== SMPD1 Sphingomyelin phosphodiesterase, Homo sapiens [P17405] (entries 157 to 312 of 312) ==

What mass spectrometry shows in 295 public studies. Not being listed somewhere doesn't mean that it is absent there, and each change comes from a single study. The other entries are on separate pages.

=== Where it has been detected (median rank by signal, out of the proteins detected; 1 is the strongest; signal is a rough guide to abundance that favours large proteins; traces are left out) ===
placenta barrier model [#4700 of 7000 (1 study)]
Flp-In T-REx 293 cells [#5200 of 8300 (1 study)]
U2OS cells [#5400 of 8700 (3 studies, 4500 to 6600)]
retinal pigment epithelium [#4900 of 7100 (1 study)]
1BR3-hTERT cells [#5000 of 7400 (1 study)]
HAP1 cells [#5100 of 7600 (5 studies, 3900 to 5900)]
MV4-11 cells [#5400 of 8400 (2 studies, 4400 to 6300)]
SH-SY5Y cells [#5700 of 9400 (5 studies, 4200 to 6600)]
Huh7 cells (Homo sapiens with Severe acute respiratory syndrome coronavirus 2) [#5100 of 7600 (1 study)]
foreskin fibroblasts [#5000 of 7200 (1 study)]
Merkel cell carcinoma xenograft tumor (Homo sapiens with Mus musculus) [#6100 of 11000 (1 study)]
Calu-3 cells [#5100 of 7400 (1 study)]
lentoid bodies [#5600 of 8700 (1 study)]
renal proximal tubular epithelial cells [#5300 of 7500 (1 study)]
iPSC-derived astrocytes (Homo sapiens with JC polyomavirus) [#5300 of 7600 (1 study)]
prefrontal cortex [#5600 of 8500 (1 study)]
PANC-1 cells [#5600 of 8400 (1 study)]
Huh7 cells [#6100 of 9200 (2 studies, 5100 to 7200)]
lymphoma cell lines [#6100 of 9100 (1 study)]
1321N1 cells [#7000 of 11000 (1 study)]
MDA-MB-468 cells [#7600 of 11000 (1 study)]

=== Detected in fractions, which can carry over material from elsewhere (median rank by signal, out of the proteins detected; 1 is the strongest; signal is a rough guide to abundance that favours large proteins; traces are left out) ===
IMR-90 cells, lysosomes [#200 of 1300 (1 study)]
H3255 cells, culture medium [#160 of 840 (1 study)]
urine, extracellular vesicles [#500 of 2700 (3 studies, 460 to 830)]
A549 cells, late endosomes (Homo sapiens with Influenza A virus) [#840 of 7200 (1 study)]
PANC-1 cells, culture medium [#350 of 1200 (1 study)]
brain microvascular endothelial cells, extracellular vesicles [#500 of 2200 (2 studies, 400 to 600)]
engineered vascular tissue, soluble extract [#1100 of 8100 (1 study)]
MDA-MB-231 cells, culture medium [#810 of 2700 (1 study)]
engineered vascular tissue, ECM-enriched extract (guanidine) [#1600 of 7800 (1 study)]
glioblastoma cells, mitochondria-associated membranes [#2200 of 7500 (1 study)]

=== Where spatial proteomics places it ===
lysosome [MRC-5 cells, HFFF2 cells, fibroblasts, U2OS cells, SGBS adipocytes, SGBS preadipocytes, iNeurons]

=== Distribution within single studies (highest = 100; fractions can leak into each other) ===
biliary tract cancer cell lines 100, central nervous system cancer cell lines 94, skin cancer cell lines 68, kidney cancer cell lines 63, down to haematopoietic and lymphoid cancer cell lines 25
HCC1419 cells 100, MDA-MB-157 cells 96, T47D cells 88, BT-20 cells 70, down to SUM149PT cells 47
MDA-MB-231 cells 100, SUM185PE cells 85, MDA-MB-453 cells 69, MDA-MB-468 cells 49, down to HCC1599 cells 41
foreskin fibroblasts 100, embryoid bodies 34, embryonic stem cells 23
SK-MEL-1 cells 100, SK-MEL-3 cells 92, G-361 cells 81, SH-4 cells 79, down to A375 cells 13
TALL-104 cells 100, COG-LL-317 cells 75, COG-LL-355h cells 41, CCRF-CEM cells 41, down to Kasumi-9 cells 16
HUVEC 100, iPSC-derived endothelial cells 67, induced pluripotent stem cells 6
RPE1 cells 100, U2OS cells 27, HEK293T cells 16, HCT116 cells 11
NCI-H1437 cells culture medium 100, NCI-H1975 cells culture medium 78, NCI-H23 cells culture medium 32
GIN31 cells membranes 100, GIN28 cells membranes 62, astrocytes membranes 40, GIN8 cells membranes 31
fractions of MDA-MB-231 cells: large extracellular vesicles 100, blebbisomes 96, motile vesicles 86, small extracellular vesicles 31

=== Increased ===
human 1BR3-hTERT immortalized fibroblasts | 6 Gy irradiation (48 h) vs untreated, in PBRM1 knockout cells | 1.6x (n=2)
human A549 lung adenocarcinoma cells | bleomycin (60 ug/mL, 72 h) vs DMSO control | 2.3x (n=5)
human ASC/TERT1 adipose-derived mesenchymal stem cells carrying a control shRNA vector | osteogenic induction for 14 days vs growth medium (day 0), control shRNA cells | 1.8x (n=3)
primary human brain microvascular endothelial cells | paraquat (100 µM, 24 h) vs untreated | 2.9x (n=3)
human BT-12 atypical teratoid/rhabdoid tumor cells | KIF3A knockdown vs control siRNA | 1.9x (n=4)
10-week cortical organoids differentiated from human induced pluripotent stem cells vs human induced pluripotent stem cells (UCLiOO017-A-1 line) | cortical organoids (IDMA medium) vs undifferentiated iPSCs | quantified only in IDMA organoid (n=3)
embryoid bodies differentiated from human H9 embryonic stem cells vs human H9 embryonic stem cells | embryoid body differentiation vs undifferentiated stem cells | 1.4x (n=3)
embryoid bodies differentiated from human HS980 embryonic stem cells vs human HS980 embryonic stem cells | embryoid body differentiation vs undifferentiated stem cells | 1.4x (n=3)
conditioned medium of patient-derived human glioblastoma cell lines MGG4, MGG6 and MGG8 | differentiated glioma cells vs glioma stem-like cells | quantified only in differentiated cells (n=3)
human HCC827 lung adenocarcinoma cells | gefitinib-resistant HCC827/GR vs parental HCC827 | 3x (n=3)
human HEK293 cells | COX6B1 knockout vs wild type | 1.6x (n=3)
human HEK293 cells | ATP5F1B knockout vs wild type | 2.1x (n=3)
human HEK293T cells | chronic heat stress 39 °C for 4 days vs 37 °C, wild type | 2.8x (n=3)
human HEK293T cells | chronic heat stress 39 °C for 4 days vs 37 °C, Hsp90α knockout | 2.3x (n=3)
human HEK293T cells | chronic heat stress 39 °C for 4 days vs 37 °C, Hsp90β knockout | 2.3x (n=3)
CD34-positive hematopoietic stem cells from mobilized peripheral blood of healthy donors, expanded in vitro | 14 days on 3D PDMS scaffolds vs day 0 | 2.9x (n=4)
human Huh7 hepatoma cells | SARS-CoV infection (24 h) vs mock | 1.4x (n=3)
human Huh7 hepatoma cells | 10 mM FAC vs untreated | 1.6x (n=4)
human Huh7 hepatoma cells | 10 mM FAC with copper vs untreated | 1.6x (n=4)
induced hepatocytes differentiated from human iPSCs in culture vs human induced pluripotent stem cells | induced hepatocytes vs iPSCs, both control | 12x (n=5)
H9 human embryonic stem cells differentiating into induced neurons by NGN2 induction | day 1 vs day 0 of neuronal differentiation | 2.5x (n=2)
H9 human embryonic stem cells differentiating into induced neurons by NGN2 induction | day 2 vs day 0 of neuronal differentiation | 4.9x (n=2)
H9 human embryonic stem cells differentiating into induced neurons by NGN2 induction | day 4 vs day 0 of neuronal differentiation | 6.4x (n=2)
H9 human embryonic stem cells differentiating into induced neurons by NGN2 induction | day 6 vs day 0 of neuronal differentiation | 4.4x (n=2); this study has 3 more such comparisons
human iPSC-derived cardiomyocytes | day 60 vs day 5 of maturation, cTnC D65A mutant | 3.7x (n=3)
human iPSC-derived endothelial cells vs human induced pluripotent stem cells | iPSC-derived endothelial cells (day 21) vs undifferentiated iPSCs | 12x (n=3)
human induced pluripotent stem cells differentiated into keratinocytes in culture | day 17 of differentiation vs day 0 | 12x (n=5)
human Ff-I01 iPSCs differentiated into hepatocyte-like cells in 2D culture | day 4 of differentiation vs day 0 iPSCs | 2.2x (n=2)
human Ff-I01 iPSCs differentiated into hepatocyte-like cells in 2D culture | day 7 of differentiation vs day 0 iPSCs | 4.7x (n=3)
human Ff-I01 iPSCs differentiated into hepatocyte-like cells in 2D culture | day 9 of differentiation vs day 0 iPSCs | 6.3x (n=3)
human Ff-I01 iPSCs differentiated into hepatocyte-like cells in 2D culture | day 11 of differentiation vs day 0 iPSCs | 11x (n=3); this study has 3 more such comparisons
human LNCaP prostate cancer cells vs human RWPE-1 benign prostate epithelial cells | LNCaP prostate cancer cells vs benign RWPE-1 cells, both in MEM | 2.7x (n=3)
human LNCaP cells grown in charcoal-stripped serum medium | 10 nM R1881 vs ethanol vehicle | 2.2x (n=3)
human LUHMES cells differentiated towards neurons in culture | day 15 of differentiation vs day 0, wild type | quantified only in WT day 15 (n=3)
human MCF10A cells | TGF-β1 (10 days) vs untreated | 1.9x (n=2)
human MCF7 breast cancer cells | STARD7 shRNA knockdown vs control shRNA | 2.9x (n=3)
human MCF7 breast cancer cells | long-term estrogen-deprived (LTED) vs parental, both serum-starved and unstimulated | 2.4x (n=3)
human MCF7 breast cancer cells | tamoxifen-resistant (TAMR) vs parental, both serum-starved and unstimulated | 1.5x (n=3)
human MCF7 breast cancer cells | long-term estrogen-deprived (LTED) cells in their own estrogen-free medium vs parental cells in normal medium | 3.3x (n=3)
human MCF7 breast cancer cells | tamoxifen-resistant (TAMR) cells with 4-hydroxytamoxifen vs parental cells in normal medium | 2.6x (n=3)
human MCF7 breast cancer cells | long-term estrogen deprivation vs parental regular medium | 2.3x (n=3)
human MDA-MB-231 breast cancer cells | PLXNB2 siRNA knockdown vs control siRNA, both as clusters | 1.8x (n=3)
human MDA-MB-231 breast cancer cells | palbociclib (7 days) vs DMSO, in serum-containing medium | 2.1x (n=2)
human MDA-MB-231 breast cancer cells | palbociclib (7 days) vs DMSO, serum-free medium for the last 24 h | 2.1x (n=3)
primary human myotubes differentiated in culture from skeletal muscle myoblasts in serum-free medium | IGF1 supplementation vs none, day 8 of differentiation | 1.9x (n=4)
primary human myotubes differentiated in culture from skeletal muscle myoblasts in serum-free medium | IGF1 supplementation vs none, day 9 of differentiation | 1.6x (n=4)
conditioned medium of human pancreatic stellate cells | crenolanib vs PDGFB | 1.5x (n=3)
conditioned medium of placenta-derived mesenchymal stromal cells from human donors | IL-1β priming vs unprimed | 1.7x (n=3)
human ReNcell neural stem cells differentiated into neurons | day 3 vs day 0 of neuronal induction, 2D culture | 2.3x (n=2)
human ReNcell neural stem cells differentiated into neurons | day 18 vs day 0 of neuronal induction, 2D culture | 2.3x (n=2)
human RPE1 cells arrested in G1 with palbociclib | palbociclib 6 days vs 2 days | 1.6x (n=3)
human SH-SY5Y neuroblastoma cells | differentiated vs undifferentiated, wild type | 9.4x (n=3)
human SH-SY5Y neuroblastoma cells | FT671 vs DMSO, undifferentiated | 2.3x (n=3)
human SH-SY5Y neuroblastoma cells | retinoic acid in 10% FBS for 6 days vs undifferentiated | 2.2x (n=3)
human SH-SY5Y neuroblastoma cells | differentiation for 10 days vs undifferentiated, wild type | 3.1x (n=3)
skin tape strips from adults with moderate-to-severe atopic dermatitis, abrocitinib arm | abrocitinib 4 weeks vs before treatment, lesional skin | 2.4x (n=11)
PMA-differentiated human THP-1 macrophages vs human THP-1 cells | PMA-differentiated M0 macrophages vs undifferentiated THP-1 monocytes | 3.9x (n=3)
human naive pluripotent stem cells differentiated in 2D culture toward trophectoderm | 2% DMSO vs N2B27 medium without DMSO | 3x
human UM-Chor1 chordoma cells expressing Cas9 | TBXT-inhibiting DARPin D4 vs control DARPin E3_5, both with non-targeting sgRNA | 2.3x (n=3)
human WaGa Merkel cell carcinoma cells | TA shRNA knockdown vs no knockdown, both with doxycycline for 9 days | 2.2x (n=3)
secreted proteins in culture medium of human WI-26 fibroblasts | GRASP55 knockout vs wild type | 3x (n=4)

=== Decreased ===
human A549 lung epithelial cells carrying an ISG15-promoter Renilla reporter (AIR cells) | IFN-beta deltaS13 10x vs mock | 1.6x (n=3)
human A673 Ewing sarcoma cells with doxycycline-inducible EWSR1-FLI1 shRNA | doxycycline-induced EWSR1-FLI1 knockdown vs untreated | 1.9x (n=3)
primary human brain astrocytes cultured from healthy cortical tissue | SARS-CoV-2 infection vs mock | 1.3x (n=3)
primary human brain astrocytes cultured from healthy cortical tissue | HIV-1 and SARS-CoV-2 co-infection vs mock | 1.3x (n=3)
human Calu-3 cells | SARS-CoV-2 infection (24 h) vs mock | 1.3x (n=3)
human CHLA-25 Ewing sarcoma cells with doxycycline-inducible EWSR1-ERG shRNA | doxycycline-induced EWSR1-ERG knockdown vs untreated | 1.6x (n=3)
primary human coronary artery endothelial cells cultured for 7 days | 1% O2 vs 20% O2 for 7 days | 1.6x (n=5)
adipocytes differentiated in culture from stromal vascular fraction cells of human subcutaneous adipose tissue | rosiglitazone vs solvent control | 2.6x (n=7)
conditioned medium of human DiFi colorectal cancer cells | 3D bioreactor vs 2D plate culture, supermeres | quantified only in Supermere 2D (n=3)
human HCT-116 colon cancer cells | CB039 (24 h) vs DMSO | 1.6x (n=4)
lysosomes purified from human HEK293T cells | LYSET knockout vs wild type | 6.8x (n=3)
immature hepatocytes (day 16 of differentiation) derived from human embryonic stem cells | HNF4A DNA-binding domain deletion vs wild type, at day 16 | 2.5x (n=4)
human HFF-1 foreskin fibroblasts | HCMV infection (72 h) vs mock, in ZAP knockout cells | 1.6x (n=4)
human HFFF-TERT fibroblasts | vaccinia virus 18 h vs 18 h mock | 1.4x (n=3)
human HFFF-TERT telomerase-immortalised foreskin fibroblasts | MVA infection (12 h) vs mock-infected | 1.9x (n=2)
human HFFF-TERT telomerase-immortalised foreskin fibroblasts | MVA infection (18 h) vs mock-infected | 2.3x (n=2)
human HFFF-TERT telomerase-immortalised foreskin fibroblasts | MVA infection with cytosine arabinoside (18 h) vs mock-infected | 2x (n=2)
human induced pluripotent stem cells 201B7 vs human dermal fibroblasts HDF1388 in culture | iPSC 201B7 vs parental dermal fibroblasts | 11x (n=3)
human induced pluripotent stem cells differentiated into keratinocytes in culture | passage 0 vs day 17 of differentiation | 2.4x (n=5)
human iPSC-derived (KOLF2.1J) neurons differentiated for 21 days | HSV-1 (MOI 1, 5 days) vs mock infection | 1.7x (n=3)
lysosomes isolated by Lyso-IP from human K562 CRISPRi cells (total lysosomal extract) | ATP6V1E1 knockdown vs non-targeting control | 1.8x (n=3)
human KGN granulosa tumor cells | PUM2 siRNA vs non-targeting siRNA | 1.9x (n=3)
human LM3 hepatocellular carcinoma cells | MALAT1 knockdown vs negative control | quantified only in control (n=3)
human LNCaP cells | compound T (48 h) vs DMSO | 3.2x (n=3)
conditioned medium of human LX-2 hepatic stellate cell line | TGF-β1 vs untreated | 1.7x (n=4)
IL-2 expanded human MAIT cells isolated from blood and cultured | stimulation (anti-CD3/CD28, IL-12, IL-18, 18 h) vs IL-2 only | 2x (n=4)
human MDA-MB-231 triple-negative breast cancer cells | TR-57 (150 nM, 48 h) vs DMSO vehicle | 1.7x (n=11)
human MDA-MB-435 cells | CPYPP (10 µM, 24 h) vs untreated | 4.1x (n=2)
primary human myotubes differentiated in culture from skeletal muscle myoblasts in serum-free medium | day 10 vs day 1 of differentiation, without IGF1 | 2.2x (n=4)
primary human myotubes differentiated in culture from skeletal muscle myoblasts in serum-free medium | day 10 vs day 1 of differentiation, with IGF1 | 1.7x (n=4)
human PC3 cells | compound T (48 h) vs DMSO | 2.5x (n=3)
laser-microdissected cells from formalin-fixed prostate tissue of a patient with signet ring cell carcinoma | signet ring carcinoma cells vs non-cancerous epithelial cells | 3.6x (n=3)
human RWPE-1 benign prostate epithelial cells | KSFM vs MEM culture medium in RWPE-1 cells | 1.8x (n=3)
human SW620 colorectal adenocarcinoma cells vs human SW480 colorectal adenocarcinoma cells | SW620 vs SW480 cells | 1.3x (n=3)
human TC-32 Ewing sarcoma cells with doxycycline-inducible EWSR1-FLI1 shRNA | doxycycline-induced EWSR1-FLI1 knockdown vs untreated | 1.6x (n=3)
PMA-differentiated human THP-1 macrophages | MVA infection (4 h) vs mock-infected (4 h) | 1.7x (n=2)
PMA-differentiated human THP-1 macrophages | MVA infection (12 h) vs mock-infected (12 h) | 2.9x (n=2)
PMA-differentiated human THP-1 macrophages | MVA infection with cytosine arabinoside (12 h) vs mock-infected (12 h) | 2.4x (n=2)
human U251 glioblastoma cells | 10 µM ALGERNON (72 h) vs untreated | 1.9x (n=3)
human U-2 OS osteosarcoma cells | CPSF6 knockdown vs non-silencing control, both at 37 °C | quantified only in control 37 °C (n=4)
human U-2 OS osteosarcoma cells | CPSF6 knockdown vs non-silencing control, both at 39 °C | quantified only in control 39 °C (n=4)
human U-2 OS osteosarcoma cells | 32 °C vs 37 °C in non-silencing control cells | quantified only in control 37 °C (n=4)

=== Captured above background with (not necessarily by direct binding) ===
lysosome immunoprecipitations from human 293T cells expressing tagged TMEM192 | TMEM192-3xHA vs TMEM192-2xFLAG IP, in parental cells | quantified only in PAR HA LysoIP (n=4)
lysosome immunoprecipitations from human 293T cells expressing tagged TMEM192 | TMEM192-3xHA vs TMEM192-2xFLAG IP, in TECPR2 mutant cells | quantified only in MUT HA LysoIP (n=4)

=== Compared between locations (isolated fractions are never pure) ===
Homo sapiens A549 cells | late vs early endosomes, infected without amphotericin B | 6.1x higher (n=3)
Homo sapiens | cancer-associated fibroblasts vs cancer cell lines | 7.4x higher (n=3)
conditioned medium of human DiFi colorectal cancer cells | supermeres vs extracellular vesicle pellet, 2D culture | quantified only in Supermere 2D (n=3)
Homo sapiens | foreskin fibroblasts vs H9 embryonic stem cells | 4x higher (n=3)
Homo sapiens | HUVECs vs iPSCs | 17x higher (n=3)
extracellular vesicles from human MDA-MB-231 breast cancer cells | MoVes vs small EVs | 2.9x higher (n=3)
Homo sapiens | islets vs exocrine tissue, non-pregnant | 3.1x higher (n=6)
Homo sapiens | fibroblast-like synoviocytes vs mesenchymal stromal cells | 3.1x higher (n=5)